**CTHT_0056870 Uncharacterized protein in Chaetomium thermophilum**

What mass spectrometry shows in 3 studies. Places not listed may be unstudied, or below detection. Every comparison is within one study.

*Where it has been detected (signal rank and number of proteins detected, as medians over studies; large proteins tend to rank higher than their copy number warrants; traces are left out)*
  cultured cells [#810 of 5000 (1 study)]
  mycelium [#1400 of 3700 (1 study)]

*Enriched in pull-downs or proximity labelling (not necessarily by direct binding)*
  SND3-TwinStrep/CCDC47-FLAG pull-down vs wild-type control pull-down [anti-FLAG pull-downs from Chaetomium thermophilum membranes]: 2.8-fold (n=4)
  SND3-TwinStrep/CCDC47-FLAG pull-down vs wild-type control pull-down, both in the ribosome-pellet fraction [ribosome-pellet fraction of anti-FLAG pull-downs from Chaetomium thermophilum membranes]: 4.4-fold (n=4)